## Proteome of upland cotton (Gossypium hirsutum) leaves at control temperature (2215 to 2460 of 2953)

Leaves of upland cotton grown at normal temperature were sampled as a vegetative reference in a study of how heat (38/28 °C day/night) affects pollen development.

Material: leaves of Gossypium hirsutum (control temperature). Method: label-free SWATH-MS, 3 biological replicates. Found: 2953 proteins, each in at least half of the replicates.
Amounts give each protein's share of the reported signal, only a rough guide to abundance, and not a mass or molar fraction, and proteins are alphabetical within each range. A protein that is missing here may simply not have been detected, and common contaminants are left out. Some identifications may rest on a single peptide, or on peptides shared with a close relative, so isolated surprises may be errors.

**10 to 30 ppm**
Gene or accession	Protein name
A0A1U8HPR0	
A0A1U8HQ47	
A0A1U8HWI4	
A0A1U8I902	
A0A1U8ILQ0	
A0A1U8IZ48	
A0A1U8IZY2	
A0A1U8J893	
A0A1U8JMG7	
A0A1U8JQF1	
A0A1U8KRE8	
A0A1U8L1X4	
A0A1U8LUK3	
A0A1U8M0S1	
A0A1U8M937	
A0A1U8MBJ2	
A0A1U8MHT2	
A0A1U8N0R3	
A0A1U8N0W2	
A0A1U8N2C7	
A0A1U8N8U3	
A0A1U8ND10	
A0A1U8NDR5	
A0A1U8NJ60	
A0A1U8NLG7	
A0A1U8NS26	
A0A1U8P7R5	
A0A1U8P8V4	
A0A1U8PS10	
ADF7	Actin depolymerizing factor 7
D2D2Z5	fructokinase
FLA2	Fasciclin-like arabinogalactan protein 2
GS	Glutamine synthetase
LOC107886061	Acyl-coenzyme A oxidase
LOC107886462	REF/SRPP-like protein At1g67360
LOC107886527	Eukaryotic translation initiation factor 4B2
LOC107886828	Alanine--tRNA ligase
LOC107886901	Alanine--tRNA ligase
LOC107887632	Acyl-CoA-binding domain-containing protein 4
LOC107888291	glucan endo-1,3-beta-D-glucosidase
LOC107888519	DNA replication licensing factor MCM2
LOC107888813	60S ribosomal protein L6
LOC107888983	Plastid-lipid-associated protein, chloroplastic
LOC107890556	Uncharacterized protein LOC107890556
LOC107891224	Eukaryotic translation initiation factor 3 subunit C
LOC107891319	Transcription initiation factor IIB-2
LOC107891528	Uncharacterized protein At2g27730, mitochondrial
LOC107891701	Heat shock 70 kDa protein 15
LOC107891824	Plastid-lipid-associated protein, chloroplastic
LOC107892018	Protein CASP
LOC107892117	GDSL esterase/lipase At5g33370
LOC107893211	Histone H1
LOC107893261	Histone H2A
LOC107893375	Sucrose synthase
LOC107893651	CCR4-NOT transcription complex subunit 3 isoform X5
LOC107895001	Translation initiation factor eIF2B subunit epsilon
LOC107895466	asparagine--tRNA ligase
LOC107896446	Annexin
LOC107897202	Pyridoxal 5'-phosphate synthase-like subunit PDX1.2
LOC107897327	Exocyst complex component SEC6
LOC107897388	Protein FLX-like 3
LOC107897443	Nascent polypeptide-associated complex subunit beta
LOC107897691	RAN GTPase-activating protein 2
LOC107897825	UDP-glucuronate decarboxylase
LOC107897922	NADH dehydrogenase [ubiquinone] 1 beta subcomplex subunit 10-B-like
LOC107898300	Elongation factor Ts, mitochondrial
LOC107898636	Kinesin-like protein KIN-14B isoform X2
LOC107898986	Branched-chain-amino-acid aminotransferase
LOC107899384	Carboxypeptidase
LOC107899428	Fructose-bisphosphate aldolase
LOC107899466	Translin
LOC107899760	TBCC domain-containing protein 1
LOC107900587	Aminomethyltransferase
LOC107900620	NADH:ubiquinone reductase (non-electrogenic)
LOC107900898	Probable beta-D-xylosidase 7
LOC107901650	ER membrane protein complex subunit 4
LOC107901978	DNA repair RAD52-like protein 2, chloroplastic
LOC107903474	Acetolactate synthase small subunit 2, chloroplastic
LOC107903724	Protein DJ-1 homolog B
LOC107903943	Microtubule-associated protein 70-4
LOC107904173	Dirigent protein
LOC107904282	Carboxypeptidase
LOC107904422	Translation initiation factor eIF2B subunit beta
LOC107904512	Luminal-binding protein 5
LOC107905017	Delta-aminolevulinic acid dehydratase
LOC107905065	GEM-like protein 1
LOC107905088	Cytochrome c oxidase subunit 6b-1
LOC107905363	Fructose-bisphosphate aldolase
LOC107906174	E3 UFM1-protein ligase 1 homolog isoform X1
LOC107906351	Glutamyl-tRNA reductase-binding protein, chloroplastic isoform X1
LOC107906479	Late embryogenesis abundant protein 1
LOC107906541	Heat shock cognate 70 kDa protein 2
LOC107906692	Ferredoxin
LOC107907254	EG45-like domain containing protein
LOC107907437	Serine-threonine kinase receptor-associated protein
LOC107907472	LOW QUALITY PROTEIN: ADP-ribosylation factor 1
LOC107909137	Bifunctional aspartokinase/homoserine dehydrogenase 2, chloroplastic
LOC107909706	Plant intracellular Ras-group-related LRR protein 3
LOC107910534	Methyltransferase-like protein 13
LOC107910611	CREG-like beta-barrel domain-containing protein
LOC107910839	Nodal modulator 1
LOC107910953	protein disulfide-isomerase
LOC107911281	H/ACA ribonucleoprotein complex subunit GAR1
LOC107911359	L-ascorbate oxidase homolog
LOC107911638	Annexin
LOC107912346	Zinc finger BED domain-containing protein DAYSLEEPER isoform X2
LOC107912624	protein disulfide-isomerase
LOC107912958	Protein LUTEIN DEFICIENT 5, chloroplastic
LOC107913198	Zerumbone synthase
LOC107913347	Branched-chain-amino-acid aminotransferase
LOC107913513	non-specific serine/threonine protein kinase
LOC107913632	UDP-glucuronate decarboxylase
LOC107913835	alanine transaminase
LOC107914322	Peroxidase
LOC107914678	Signal peptide peptidase-like 5 isoform X3
LOC107914720	Phosphoglucan, water dikinase, chloroplastic
LOC107914945	Haloacid dehalogenase-like hydrolase domain-containing protein At2g33255 isoform X2
LOC107916660	pyridoxal kinase
LOC107917767	Uncharacterized protein isoform X1
LOC107917789	Eukaryotic translation initiation factor 4B2
LOC107917808	Aspartic proteinase isoform X1
LOC107917830	rRNA 2'-O-methyltransferase fibrillarin 1
LOC107917858	GrpE protein homolog
LOC107917961	NPC intracellular cholesterol transporter 1
LOC107918028	Glucose-6-phosphate isomerase
LOC107918176	7,8-dihydroneopterin aldolase
LOC107918407	Uncharacterized protein
LOC107919960	2-oxoadipate dioxygenase/decarboxylase
LOC107919999	Patellin-3
LOC107920125	Ribosome-inactivating protein
LOC107920152	TOM1-like protein 1
LOC107920179	KH domain-containing protein At4g18375-like
LOC107920262	ATP-dependent Clp protease ATP-binding subunit CLPT2, chloroplastic
LOC107920705	Protein ASPARTIC PROTEASE IN GUARD CELL 1
LOC107920789	DNA replication licensing factor MCM4
LOC107920792	Golgi apparatus membrane protein TVP15
LOC107921975	non-reducing end alpha-L-arabinofuranosidase
LOC107922921	Mavicyanin
LOC107922988	Pectin acetylesterase
LOC107923108	Probable methyltransferase PMT26
LOC107923386	Ras-related protein RABD2a
LOC107923881	Rho-N domain-containing protein 1, chloroplastic
LOC107923904	Serine/threonine-protein phosphatase 2A 65 kDa regulatory subunit A beta isoform
LOC107924236	Pyruvate dehydrogenase E1 component subunit alpha
LOC107924276	aminobutyraldehyde dehydrogenase
LOC107924346	Cytochrome b561 and DOMON domain-containing protein
LOC107924529	Protein KINESIN LIGHT CHAIN-RELATED 1
LOC107924924	GDSL esterase/lipase At5g45920
LOC107925340	LOW QUALITY PROTEIN: nifU-like protein 2, chloroplastic
LOC107925511	Complex III subunit 9
LOC107925893	L-galactono-1,4-lactone dehydrogenase, mitochondrial
LOC107926107	Uncharacterized protein LOC107926107
LOC107926245	valine--tRNA ligase
LOC107926761	Perakine reductase isoform X1
LOC107927428	2-alkenal reductase (NADP(+)-dependent)
LOC107927786	Proteasome subunit beta
LOC107929341	Heat shock 22 kDa protein, mitochondrial
LOC107929374	RGG repeats nuclear RNA binding protein A
LOC107931213	Thioredoxin-like 3-3
LOC107932304	Coiled-coil domain-containing protein 124
LOC107932387	Dihydrolipoamide acetyltransferase component of pyruvate dehydrogenase complex
LOC107932458	actin
LOC107932666	Elongation factor 2
LOC107932828	Uncharacterized protein isoform X1
LOC107933490	Glutamate dehydrogenase
LOC107934308	Phosphomannomutase
LOC107934354	50S ribosomal subunit assembly factor BipA
LOC107934995	Thioredoxin M3, chloroplastic isoform X2
LOC107935104	Basic blue protein
LOC107935429	beta-galactosidase
LOC107935849	Aspartokinase
LOC107936094	DNA-directed RNA polymerase subunit
LOC107936134	Importin subunit alpha
LOC107936626	Beta-glucosidase 44
LOC107936912	Polygalacturonase isoform X1
LOC107937073	Uncharacterized protein At5g01610
LOC107937143	Superoxide dismutase [Cu-Zn]
LOC107937814	Benzyl alcohol O-benzoyltransferase
LOC107937912	Putative gamma-glutamylcyclotransferase
LOC107938025	Calnexin homolog
LOC107938295	Dynein beta chain, ciliary-like
LOC107938341	Actin-related protein 7
LOC107938515	Cytochrome c
LOC107939203	Ras-related protein Rab11B
LOC107939391	Autophagy-related protein 27
LOC107940210	Probable aspartyl aminopeptidase
LOC107940259	ATPase family AAA domain-containing protein 3-B
LOC107941083	Glyoxylate/hydroxypyruvate/pyruvate reductase 2KGR
LOC107941442	Chaperone protein ClpB1
LOC107941535	Polyadenylate-binding protein
LOC107942552	Elongation factor 1-delta
LOC107942729	Pyruvate kinase
LOC107942828	DUF21 domain-containing protein At4g14240
LOC107942969	NADH dehydrogenase [ubiquinone] 1 alpha subcomplex subunit 2
LOC107943176	Protein argonaute 4-like
LOC107943452	Chloroplast envelope quinone oxidoreductase homolog
LOC107944509	soluble epoxide hydrolase
LOC107945224	Coatomer subunit delta
LOC107945263	Tetraketide alpha-pyrone reductase 2 isoform X1
LOC107945300	50S ribosomal protein L25
LOC107945773	Hexosyltransferase
LOC107945828	Thioredoxin domain-containing protein PLP3B-like
LOC107946002	ATP-dependent Clp protease proteolytic subunit
LOC107946517	Glycine-rich RNA-binding protein RZ1A
LOC107947200	Probable 6-phosphogluconolactonase
LOC107947250	glutamate synthase (NADH)
LOC107948371	Translin
LOC107949095	Coatomer subunit alpha
LOC107949108	Pre-mRNA-splicing factor SYF2
LOC107949457	Iron-sulfur assembly protein IscA-like 2, mitochondrial
LOC107949682	peptide-methionine (S)-S-oxide reductase
LOC107949841	Hypersensitive-induced response protein 1-like
LOC107950204	ATP-dependent zinc metalloprotease FTSH 7, chloroplastic
LOC107950550	Binding partner of ACD11 1
LOC107950557	Protein ECERIFERUM 7
LOC107950756	Ras-related protein RABH1b
LOC107951863	Ubiquitin carboxyl-terminal hydrolase
LOC107952577	aminocyclopropanecarboxylate oxidase
LOC107952800	threonine--tRNA ligase
LOC107953422	Transmembrane 9 superfamily member
LOC107954335	dihydropyrimidinase
LOC107954580	Proteasome subunit beta
LOC107955098	Pectinesterase
LOC107955587	aldehyde dehydrogenase (NAD(+))
LOC107955827	Exportin-2
LOC107956979	Carbonic anhydrase
LOC107957379	Probable acetyltransferase NATA1-like
LOC107957864	Large ribosomal subunit protein mL53
LOC107958148	Cysteine proteinase RD21A
LOC107958153	Protein DCL homolog, chloroplastic
LOC107958451	Uncharacterized protein At2g39795, mitochondrial
LOC107958454	Factor of DNA methylation 1
LOC107958490	Protein FAM32A-like
LOC107958543	Ran-binding protein 1 homolog a
LOC107959185	Villin-1-like
LOC107959211	RuvB-like helicase
LOC107959489	Clathrin interactor EPSIN 1
LOC107959510	Dual specificity protein phosphatase 4
LOC107959905	Protein SIEVE ELEMENT OCCLUSION B
LOC107960181	KxDL motif-containing protein 1
LOC107960482	Glycine, alanine and asparagine-rich protein-like
LOC107961862	Coiled-coil domain-containing protein SCD2 isoform X1
LOC107961923	Protein ILITYHIA
LOC107962806	Acyl-[acyl-carrier-protein] hydrolase
LTP7	Non-specific lipid-transfer protein
POX6	Peroxidase